SAUSA300_2446 RelA/SpoT domain-containing protein, Staphylococcus aureus

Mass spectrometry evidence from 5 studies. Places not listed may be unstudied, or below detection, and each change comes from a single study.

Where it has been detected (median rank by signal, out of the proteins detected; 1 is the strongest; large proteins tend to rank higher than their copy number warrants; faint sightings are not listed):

• cultured cells: rank 950 of 1700 (4 studies, 660 to 1200)

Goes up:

• 6 µM L15 (5 h) vs DMSO — Staphylococcus aureus USA300 Lac (JE2) cells — 2-fold (n=4)

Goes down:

• 500 µM 2,2-dipyridyl (6 h) vs untreated — Staphylococcus aureus USA300 LAC wild-type cells grown in TSB — 1.6-fold (n=3)
• growth in milk vs growth on bovine serum — Staphylococcus aureus JE2 (MRSA) cultures grown on agar — 1.5-fold (n=5)